ad-9 – Phosphoribosylglycinamide formyltransferase in Neurospora crassa

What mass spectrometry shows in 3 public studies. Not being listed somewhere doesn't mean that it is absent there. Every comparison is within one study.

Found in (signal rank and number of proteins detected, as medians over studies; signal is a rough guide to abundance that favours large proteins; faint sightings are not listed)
cultured cells — rank 690 of 3200 (2 studies, 600 to 780)
mycelium — rank 870 of 3600 (1 study)
conidia — rank 940 of 3600 (1 study)